CWF21 domain-containing protein (LOC107050620) in Gallus gallus

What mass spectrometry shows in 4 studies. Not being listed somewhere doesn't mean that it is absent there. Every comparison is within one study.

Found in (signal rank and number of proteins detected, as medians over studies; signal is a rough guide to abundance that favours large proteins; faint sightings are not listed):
- embryonic fibroblasts | no. 760 of 2300 (1 study)
- DT40 cells | no. 1800 of 4100 (1 study)
- liver | no. 2000 of 5300 (1 study)
- brain | no. 2400 of 6300 (1 study)

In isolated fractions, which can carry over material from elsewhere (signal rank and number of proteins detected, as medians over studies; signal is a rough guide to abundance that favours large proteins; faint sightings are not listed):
- DT40 cells, chromatin | no. 120 of 4200 (1 study)